Title: Rattus norvegicus Ctdspl2 (CTD small phosphatase-like protein 2)

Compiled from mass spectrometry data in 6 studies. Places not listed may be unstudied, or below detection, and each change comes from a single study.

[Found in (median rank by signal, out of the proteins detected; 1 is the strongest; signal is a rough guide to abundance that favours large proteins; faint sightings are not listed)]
* astrocytes; no. 2000 of 3700 (1 study)
* heart primordium; no. 3000 of 7200 (1 study)
* INS-1E cells; no. 3700 of 10000 (1 study)
* thymus; no. 2400 of 3800 (1 study)
* primitive heart tube; no. 3500 of 7100 (1 study)
* glomerulus; no. 3900 of 6200 (1 study)

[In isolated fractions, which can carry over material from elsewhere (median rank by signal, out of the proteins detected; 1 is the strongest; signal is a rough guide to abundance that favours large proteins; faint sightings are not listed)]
* INS-1E cells, nucleus; no. 770 of 9300 (1 study)

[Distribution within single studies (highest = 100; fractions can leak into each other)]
* fractions of INS-1E cells: nucleus 100, membranes 10, whole 9

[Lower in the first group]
* membrane-enriched fraction of rat L6 myoblast cell line differentiated into myotubes; 3 days of differentiation vs undifferentiated myoblasts: 1.4x (n=3)
* membrane-enriched fraction of rat L6 myoblast cell line differentiated into myotubes; 7-day myotubes vs undifferentiated myoblasts: 1.5x (n=3)

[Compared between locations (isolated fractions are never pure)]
* Rattus norvegicus INS-1E cells; nucleus vs total lysate: 11x higher (n=3)